== ZFYVE16 (Zinc finger FYVE-type containing 16), Chlorocebus sabaeus ==

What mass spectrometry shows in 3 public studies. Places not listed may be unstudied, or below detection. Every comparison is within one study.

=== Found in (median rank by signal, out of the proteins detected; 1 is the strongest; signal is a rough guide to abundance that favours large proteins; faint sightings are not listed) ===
  COS-7 cells | rank 2800 of 7900 (1 study)
  Vero E6 cells | rank 3000 of 5100 (2 studies, 1900 to 4200)
  Vero E6 cells (Chlorocebus sabaeus with Severe acute respiratory syndrome coronavirus 2) | rank 4000 of 6100 (1 study)